## Aminotran_5 domain-containing protein (CELE_Y71H2B.5), Caenorhabditis elegans

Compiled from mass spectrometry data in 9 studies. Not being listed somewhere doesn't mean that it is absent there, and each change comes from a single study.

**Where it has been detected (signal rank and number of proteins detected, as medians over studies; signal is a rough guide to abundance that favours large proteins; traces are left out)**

• embryo — no. 1200 of 1900 (1 study)
• whole animal — no. 3200 of 5500 (2 studies, 3200 to 3300)
• whole organism — no. 3100 of 4900 (2 studies, 3100 to 3200)
• young adult — no. 3300 of 5200 (2 studies, 3100 to 3500)

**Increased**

• whole adult Caenorhabditis elegans worms fed E. coli HT115; adult day 12 vs adult day 2, both control RNAi: 1.6× (n=5)

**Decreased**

• whole L1 larvae of Caenorhabditis elegans (wild type N2); UV-B (60 mJ/cm2, 6 h) vs mock treatment: 1.9× (n=5)
• whole L1 larvae of Caenorhabditis elegans lin-52(n771) mutants; UV-B (60 mJ/cm2, 6 h) vs mock treatment: 1.8× (n=5)